== pfn2l (Profilin), Danio rerio ==

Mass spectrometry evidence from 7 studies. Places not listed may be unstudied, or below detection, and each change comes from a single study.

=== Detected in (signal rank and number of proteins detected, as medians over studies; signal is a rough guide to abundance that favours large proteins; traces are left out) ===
- endothelial cells | rank 170 of 2000 (1 study)
- larva | rank 460 of 6000 (1 study)
- ventricle | rank 430 of 5000 (1 study)
- larval trunk | rank 500 of 5700 (1 study)
- embryo | rank 610 of 7700 (1 study)
- eye | rank 340 of 1700 (2 studies, 290 to 380)
- atrium | rank 600 of 5300 (1 study)